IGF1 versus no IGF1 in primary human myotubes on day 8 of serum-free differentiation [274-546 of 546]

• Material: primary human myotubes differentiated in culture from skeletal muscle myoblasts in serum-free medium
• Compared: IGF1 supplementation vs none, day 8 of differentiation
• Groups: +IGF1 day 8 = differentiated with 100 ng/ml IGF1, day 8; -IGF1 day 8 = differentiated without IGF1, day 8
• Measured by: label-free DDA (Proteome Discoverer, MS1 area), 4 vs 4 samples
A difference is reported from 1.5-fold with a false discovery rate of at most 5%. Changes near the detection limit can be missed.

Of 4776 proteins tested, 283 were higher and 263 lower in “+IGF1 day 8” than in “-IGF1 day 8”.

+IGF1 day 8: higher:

| Gene name | Description | Factor |
| --- | --- | --- |
| DCTN6 | Dynactin subunit 6 | 1.9× |
| ENO3 | Beta-enolase | 1.9× |
| MICU2 | Calcium uptake protein 2, mitochondrial | 1.9× |
| PPP3R1 | Calcineurin subunit B type 1 | 1.9× |
| DHX29 | ATP-dependent RNA helicase DHX29 | 1.9× |
| NPC2 | NPC intracellular cholesterol transporter 2 | 1.9× |
| ME1 | NADP-dependent malic enzyme | 1.9× |
| RBM24 | RNA-binding protein 24 | 1.9× |
| MMP14 | Matrix metalloproteinase-14 | 1.9× |
| CLCN5 | H(+)/Cl(-) exchange transporter 5 | 1.9× |
| ENDOG | Endonuclease G, mitochondrial | 1.9× |
| RPL35 | Large ribosomal subunit protein uL29 | 1.9× |
| PFN2 | Profilin-2 | 1.8× |
| DCAKD | Dephospho-CoA kinase domain-containing protein | 1.8× |
| ATP2A1 | Sarcoplasmic/endoplasmic reticulum calcium ATPase 1 | 1.8× |
| TBC1D9B | TBC1 domain family member 9B | 1.8× |
| CSPG4 | Chondroitin sulfate proteoglycan 4 | 1.8× |
| SLC2A1 | Solute carrier family 2, facilitated glucose transporter member 1 | 1.8× |
| NRAP | Nebulin-related-anchoring protein | 1.8× |
| YIPF4 | Protein YIPF4 | 1.8× |
| PPP1R12B | Protein phosphatase 1 regulatory subunit 12B | 1.8× |
| CARNS1 | Carnosine synthase 1 | 1.8× |
| AFAP1L1 | Actin filament-associated protein 1-like 1 | 1.8× |
| ARF5 | ADP-ribosylation factor 5 | 1.8× |
| ELAVL2 | ELAV-like protein 2 | 1.8× |
| RSC1A1 | Regulatory solute carrier protein family 1 member 1 | 1.8× |
| CKM | Creatine kinase M-type | 1.8× |
| FAM3C | Protein FAM3C | 1.8× |
| STAC3 | SH3 and cysteine-rich domain-containing protein 3 | 1.8× |
| CHCHD2P9 | Putative coiled-coil-helix-coiled-coil-helix domain-containing protein CHCHD2P9, mitochondrial | 1.8× |
| SLC25A46 | Mitochondrial outer membrane protein SLC25A46 | 1.8× |
| UCHL3 | Ubiquitin carboxyl-terminal hydrolase isozyme L3 | 1.8× |
| PSAP | Prosaposin | 1.8× |
| ABI3BP | Target of Nesh-SH3 | 1.8× |
| ARHGEF12 | Rho guanine nucleotide exchange factor 12 | 1.8× |
| OTULIN | Ubiquitin thioesterase otulin | 1.8× |
| MCM6 | DNA replication licensing factor MCM6 | 1.8× |
| PSMD1 | 26S proteasome non-ATPase regulatory subunit 1 | 1.8× |
| TPT1 | Translationally-controlled tumor protein | 1.8× |
| CALM3 | Calmodulin-3 | 1.8× |
| COQ5 | 2-methoxy-6-polyprenyl-1,4-benzoquinol methylase, mitochondrial | 1.7× |
| TFRC | Transferrin receptor protein 1 | 1.7× |
| SMYD3 | Histone-lysine N-methyltransferase SMYD3 | 1.7× |
| AKR1C3 | Aldo-keto reductase family 1 member C3 | 1.7× |
| NDUFB5 | NADH dehydrogenase [ubiquinone] 1 beta subcomplex subunit 5, mitochondrial | 1.7× |
| TST | Thiosulfate sulfurtransferase | 1.7× |
| PTPN12 | Tyrosine-protein phosphatase non-receptor type 12 | 1.7× |
| ISG15 | Ubiquitin-like protein ISG15 | 1.7× |
| PARK7 | Parkinson disease protein 7 | 1.7× |
| DCLK1 | Serine/threonine-protein kinase DCLK1 | 1.7× |
| RPLP2 | Large ribosomal subunit protein P2 | 1.7× |
| RCSD1 | CapZ-interacting protein | 1.7× |
| ACSL1 | Long-chain-fatty-acid--CoA ligase 1 | 1.7× |
| MVK | Mevalonate kinase | 1.7× |
| ISYNA1 | Inositol-3-phosphate synthase 1 | 1.7× |
| TRIM38 | E3 ubiquitin-protein ligase TRIM38 | 1.7× |
| TRIM16 | Tripartite motif-containing protein 16 | 1.7× |
| CAB39 | Calcium-binding protein 39 | 1.7× |
| DGLUCY | D-glutamate cyclase, mitochondrial | 1.7× |
| RPS12 | Small ribosomal subunit protein eS12 | 1.7× |
| EIPR1 | EARP and GARP complex-interacting protein 1 | 1.7× |
| WDR36 | WD repeat-containing protein 36 | 1.7× |
| MANBA | Beta-mannosidase | 1.7× |
| NAPRT | Nicotinate phosphoribosyltransferase | 1.7× |
| UBE2H | Ubiquitin-conjugating enzyme E2 H | 1.7× |
| DYRK1A | Dual specificity tyrosine-phosphorylation-regulated kinase 1A | 1.7× |
| VASP | Vasodilator-stimulated phosphoprotein | 1.7× |
| MYL9 | Myosin regulatory light polypeptide 9 | 1.7× |
| STAT3 | Signal transducer and activator of transcription 3 | 1.7× |
| STIM1 | Stromal interaction molecule 1 | 1.7× |
| CHP1 | Calcineurin B homologous protein 1 | 1.6× |
| SPTB | Spectrin beta chain, erythrocytic | 1.6× |
| PBXIP1 | Pre-B-cell leukemia transcription factor-interacting protein 1 | 1.6× |
| CPNE2 | Copine-2 | 1.6× |
| MAP3K4 | Mitogen-activated protein kinase kinase kinase 4 | 1.6× |
| SUMF2 | Inactive C-alpha-formylglycine-generating enzyme 2 | 1.6× |
| COA3 | Cytochrome c oxidase assembly factor 3 homolog, mitochondrial | 1.6× |
| TACO1 | Translational activator of cytochrome c oxidase 1 | 1.6× |
| RPL29 | Large ribosomal subunit protein eL29 | 1.6× |
| GAMT | Guanidinoacetate N-methyltransferase | 1.6× |
| PLBD2 | Putative phospholipase B-like 2 | 1.6× |
| TPMT | Thiopurine S-methyltransferase | 1.6× |
| NOL3 | Nucleolar protein 3 | 1.6× |
| RUVBL1 | RuvB-like 1 | 1.6× |
| ASAH1 | Acid ceramidase | 1.6× |
| SNRNP200 | U5 small nuclear ribonucleoprotein 200 kDa helicase | 1.6× |
| LIMCH1 | LIM and calponin homology domains-containing protein 1 | 1.6× |
| SRPRB | Signal recognition particle receptor subunit beta | 1.6× |
| OXA1L | Mitochondrial inner membrane protein OXA1L | 1.6× |
| HSPB8 | Heat shock protein beta-8 | 1.6× |
| NDUFAB1 | Acyl carrier protein, mitochondrial | 1.6× |
| DYNLRB1 | Dynein light chain roadblock-type 1 | 1.6× |
| CRYAB | Alpha-crystallin B chain | 1.6× |
| NDUFS4 | NADH dehydrogenase [ubiquinone] iron-sulfur protein 4, mitochondrial | 1.6× |
| PAPSS2 | Bifunctional 3'-phosphoadenosine 5'-phosphosulfate synthase 2 | 1.6× |
| EIF5A | Eukaryotic translation initiation factor 5A-1 | 1.6× |
| GSK3B | Glycogen synthase kinase-3 beta | 1.6× |
| LIMS4 | LIM and senescent cell antigen-like-containing domain protein 4 | 1.6× |
| HSPB1 | Heat shock protein beta-1 | 1.6× |
| GOT1 | Aspartate aminotransferase, cytoplasmic | 1.6× |
| COL1A2 | Collagen alpha-2(I) chain | 1.6× |
| PTRHD1 | Putative peptidyl-tRNA hydrolase PTRHD1 | 1.6× |
| ATP2A2 | Sarcoplasmic/endoplasmic reticulum calcium ATPase 2 | 1.6× |
| PLIN3 | Perilipin-3 | 1.6× |
| PARVB | Beta-parvin | 1.6× |
| ARFGEF1 | Brefeldin A-inhibited guanine nucleotide-exchange protein 1 | 1.6× |
| UBE2G1 | Ubiquitin-conjugating enzyme E2 G1 | 1.6× |
| AK1 | Adenylate kinase isoenzyme 1 | 1.6× |
| CYCS | Cytochrome c | 1.5× |
| MRPL27 | Large ribosomal subunit protein bL27m | 1.5× |
| PROB1 | Proline-rich basic protein 1 | 1.5× |
| RAB10 | Ras-related protein Rab-10 | 1.5× |
| PRXL2A | Peroxiredoxin-like 2A | 1.5× |
| UFM1 | Ubiquitin-fold modifier 1 | 1.5× |
| AIMP2 | Aminoacyl tRNA synthase complex-interacting multifunctional protein 2 | 1.5× |
| NDUFA5 | NADH dehydrogenase [ubiquinone] 1 alpha subcomplex subunit 5 | 1.5× |
| CDV3 | Protein CDV3 homolog | 1.5× |
| DECR2 | Peroxisomal 2,4-dienoyl-CoA reductase [(3E)-enoyl-CoA-producing] | 1.5× |
| LYRM7 | Complex III assembly factor LYRM7 | 1.5× |
| CACNB1 | Voltage-dependent L-type calcium channel subunit beta-1 | 1.5× |
| SKIC2 | Superkiller complex protein 2 | 1.5× |
| MAN2A1 | Alpha-mannosidase 2 | 1.5× |
| TARS2 | Threonine--tRNA ligase, mitochondrial | 1.5× |
| MICU1 | Calcium uptake protein 1, mitochondrial | 1.5× |
| OXSR1 | Serine/threonine-protein kinase OSR1 | 1.5× |
| SUPV3L1 | ATP-dependent RNA helicase SUPV3L1, mitochondrial | 1.5× |
| CCDC88A | Girdin | 1.5× |
| EXOC1 | Exocyst complex component 1 | 1.5× |
| GPRC5B | G-protein coupled receptor family C group 5 member B | 1.5× |
| JPT2 | Jupiter microtubule associated homolog 2 | 1.5× |
| NDUFS8 | NADH dehydrogenase [ubiquinone] iron-sulfur protein 8, mitochondrial | 1.5× |
| ACSS2 | Acetyl-coenzyme A synthetase, cytoplasmic | 1.5× |
| AARSD1 | Alanyl-tRNA editing protein Aarsd1 | 1.5× |
| NDUFA12 | NADH dehydrogenase [ubiquinone] 1 alpha subcomplex subunit 12 | 1.5× |
| DOCK11 | Dedicator of cytokinesis protein 11 | 1.5× |
| NDUFS3 | NADH dehydrogenase [ubiquinone] iron-sulfur protein 3, mitochondrial | 1.5× |
| UBA5 | Ubiquitin-like modifier-activating enzyme 5 | 1.5× |
| GALNT2 | Polypeptide N-acetylgalactosaminyltransferase 2 | 1.5× |
| ATP5PD | ATP synthase peripheral stalk subunit d, mitochondrial | 1.5× |
| ARIH1 | E3 ubiquitin-protein ligase ARIH1 | 1.5× |
| PSMD9 | 26S proteasome non-ATPase regulatory subunit 9 | 1.5× |
| SLC1A4 | Neutral amino acid transporter A | 1.5× |
| BIN1 | Myc box-dependent-interacting protein 1 | 1.5× |
| UCHL1 | Ubiquitin carboxyl-terminal hydrolase isozyme L1 | 1.5× |
| CYRIB | CYFIP-related Rac1 interactor B | 1.5× |
| CEP170 | Centrosomal protein of 170 kDa | 1.5× |

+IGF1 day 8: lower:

| Gene | Name | Factor |
| --- | --- | --- |
| NUP214 | Nuclear pore complex protein Nup214 | 1.8× |
| H2BC18 | Histone H2B type 2-F | 1.8× |
| SLC4A7 | Sodium bicarbonate cotransporter 3 | 1.8× |
| NGFR | Tumor necrosis factor receptor superfamily member 16 | 1.8× |
| CD109 | CD109 antigen | 1.8× |
| HMGA1 | High mobility group protein HMG-I/HMG-Y | 1.8× |
| HSD3B7 | 3 beta-hydroxysteroid dehydrogenase type 7 | 1.8× |
| CAVIN1 | Caveolae-associated protein 1 | 1.8× |
| TMPO | Lamina-associated polypeptide 2, isoforms beta/gamma | 1.8× |
| TRMT5 | tRNA (guanine(37)-N(1))-methyltransferase | 1.8× |
| MFSD10 | Major facilitator superfamily domain-containing protein 10 | 1.8× |
| ALCAM | CD166 antigen | 1.8× |
| MECP2 | Methyl-CpG-binding protein 2 | 1.8× |
| MYH4 | Myosin-4 | 1.8× |
| PALS2 | Protein PALS2 | 1.8× |
| RUNX1 | Runt-related transcription factor 1 | 1.8× |
| ALDH1A3 | Retinaldehyde dehydrogenase 3 | 1.8× |
| FCGRT | IgG receptor FcRn large subunit p51 | 1.8× |
| TTC3 | E3 ubiquitin-protein ligase TTC3 | 1.8× |
| GOPC | Golgi-associated PDZ and coiled-coil motif-containing protein | 1.8× |
| RP2 | Protein XRP2 | 1.8× |
| PLEKHO2 | Pleckstrin homology domain-containing family O member 2 | 1.7× |
| PCDHGC3 | Protocadherin gamma-C3 | 1.7× |
| APPL2 | DCC-interacting protein 13-beta | 1.7× |
| MIB1 | E3 ubiquitin-protein ligase MIB1 | 1.7× |
| GNS | N-acetylglucosamine-6-sulfatase | 1.7× |
| CD44 | CD44 antigen | 1.7× |
| H1-4 | Histone H1.4 | 1.7× |
| PLAA | Phospholipase A-2-activating protein | 1.7× |
| AKAP12 | A-kinase anchor protein 12 | 1.7× |
| TRADD | Tumor necrosis factor receptor type 1-associated DEATH domain protein | 1.7× |
| GNL3 | Guanine nucleotide-binding protein-like 3 | 1.7× |
| WDR43 | WD repeat-containing protein 43 | 1.7× |
| LLGL1 | Lethal(2) giant larvae protein homolog 1 | 1.7× |
| MFAP1 | Microfibrillar-associated protein 1 | 1.7× |
| LIN7C | Protein lin-7 homolog C | 1.7× |
| H1-2 | Histone H1.2 | 1.7× |
| TRMT1 | tRNA (guanine(26)-N(2))-dimethyltransferase | 1.7× |
| KIFC3 | Kinesin-like protein KIFC3 | 1.7× |
| APOOL | MICOS complex subunit MIC27 | 1.7× |
| RNF14 | E3 ubiquitin-protein ligase RNF14 | 1.7× |
| FAF2 | FAS-associated factor 2 | 1.7× |
| CSE1L | Exportin-2 | 1.7× |
| SGCA | Alpha-sarcoglycan | 1.7× |
| GPAT3 | Glycerol-3-phosphate acyltransferase 3 | 1.7× |
| TSPAN14 | Tetraspanin-14 | 1.7× |
| HMOX2 | Heme oxygenase 2 | 1.7× |
| SYNPO | Synaptopodin | 1.7× |
| NECTIN2 | Nectin-2 | 1.7× |
| H3C15 | Histone H3.2 | 1.7× |
| MME | Neprilysin | 1.7× |
| UBE2I | SUMO-conjugating enzyme UBC9 | 1.7× |
| CSRP2 | Cysteine and glycine-rich protein 2 | 1.7× |
| SPTBN2 | Spectrin beta chain, non-erythrocytic 2 | 1.6× |
| ERP44 | Endoplasmic reticulum resident protein 44 | 1.6× |
| ATP2B4 | Plasma membrane calcium-transporting ATPase 4 | 1.6× |
| FLOT1 | Flotillin-1 | 1.6× |
| CD82 | CD82 antigen | 1.6× |
| TCF4 | Transcription factor 4 | 1.6× |
| PTGES | Prostaglandin E synthase | 1.6× |
| H4C1 | Histone H4 | 1.6× |
| NTM | Neurotrimin | 1.6× |
| S100A10 | Protein S100-A10 | 1.6× |
| SLC44A2 | Choline transporter-like protein 2 | 1.6× |
| AHNAK | Neuroblast differentiation-associated protein AHNAK | 1.6× |
| KANK2 | KN motif and ankyrin repeat domain-containing protein 2 | 1.6× |
| NUMB | Protein numb homolog | 1.6× |
| PALLD | Palladin | 1.6× |
| MACROH2A2 | Core histone macro-H2A.2 | 1.6× |
| HMGN1 | Non-histone chromosomal protein HMG-14 | 1.6× |
| SOD2 | Superoxide dismutase [Mn], mitochondrial | 1.6× |
| MPRIP | Myosin phosphatase Rho-interacting protein | 1.6× |
| SLC8A1 | Sodium/calcium exchanger 1 | 1.6× |
| GNG12 | Guanine nucleotide-binding protein G(I)/G(S)/G(O) subunit gamma-12 | 1.6× |
| MYBBP1A | Myb-binding protein 1A | 1.6× |
| CNOT2 | CCR4-NOT transcription complex subunit 2 | 1.6× |
| GPX4 | Phospholipid hydroperoxide glutathione peroxidase GPX4 | 1.6× |
| FLOT2 | Flotillin-2 | 1.6× |
| CUL4B | Cullin-4B | 1.6× |
| ITPRID2 | Protein ITPRID2 | 1.6× |
| DDAH1 | N(G),N(G)-dimethylarginine dimethylaminohydrolase 1 | 1.6× |
| VPS41 | Vacuolar protein sorting-associated protein 41 homolog | 1.6× |
| LAS1L | Ribosomal biogenesis protein LAS1L | 1.6× |
| FAM171A2 | Protein FAM171A2 | 1.6× |
| LYAR | Cell growth-regulating nucleolar protein | 1.6× |
| TOP2B | DNA topoisomerase 2-beta | 1.6× |
| TMCO3 | Transmembrane and coiled-coil domain-containing protein 3 | 1.6× |
| MMP2 | 72 kDa type IV collagenase | 1.6× |
| GFM2 | Ribosome-releasing factor 2, mitochondrial | 1.6× |
| WDR3 | WD repeat-containing protein 3 | 1.6× |
| SWAP70 | Switch-associated protein 70 | 1.6× |
| CD81 | CD81 antigen | 1.6× |
| DNAH8 | Dynein axonemal heavy chain 8 | 1.6× |
| CNOT7 | CCR4-NOT transcription complex subunit 7 | 1.6× |
| CUL7 | Cullin-7 | 1.6× |
| GPC1 | Glypican-1 | 1.6× |
| LHPP | Phospholysine phosphohistidine inorganic pyrophosphate phosphatase | 1.6× |
| RPF2 | Ribosome production factor 2 homolog | 1.6× |
| CAV2 | Caveolin-2 | 1.6× |
| CD59 | CD59 glycoprotein | 1.6× |
| PDS5B | Sister chromatid cohesion protein PDS5 homolog B | 1.6× |
| NID1 | Nidogen-1 | 1.6× |
| RRP9 | U3 small nucleolar RNA-interacting protein 2 | 1.6× |
| SRBD1 | S1 RNA-binding domain-containing protein 1 | 1.6× |
| EXOSC3 | Exosome complex component RRP40 | 1.6× |
| SH2D4A | SH2 domain-containing protein 4A | 1.6× |
| REEP3 | Receptor expression-enhancing protein 3 | 1.5× |
| ANKRD28 | Serine/threonine-protein phosphatase 6 regulatory ankyrin repeat subunit A | 1.5× |
| NAE1 | NEDD8-activating enzyme E1 regulatory subunit | 1.5× |
| RRAS2 | Ras-related protein R-Ras2 | 1.5× |
| JAM2 | Junctional adhesion molecule B | 1.5× |
| HTRA1 | Serine protease HTRA1 | 1.5× |
| FLNB | Filamin-B | 1.5× |
| GTF2F1 | General transcription factor IIF subunit 1 | 1.5× |
| SLC25A10 | Mitochondrial dicarboxylate carrier | 1.5× |
| FAT1 | Protocadherin Fat 1 | 1.5× |
| ANP32E | Acidic leucine-rich nuclear phosphoprotein 32 family member E | 1.5× |
| PTPN14 | Tyrosine-protein phosphatase non-receptor type 14 | 1.5× |
| LIMA1 | LIM domain and actin-binding protein 1 | 1.5× |
| ARF6 | ADP-ribosylation factor 6 | 1.5× |
| ITGB5 | Integrin beta-5 | 1.5× |
| FHL2 | Four and a half LIM domains protein 2 | 1.5× |
| PEAK1 | Inactive tyrosine-protein kinase PEAK1 | 1.5× |
| TRIP10 | Cdc42-interacting protein 4 | 1.5× |
| RAP2B | Ras-related protein Rap-2b | 1.5× |
| UTRN | Utrophin | 1.5× |
| NUP93 | Nuclear pore complex protein Nup93 | 1.5× |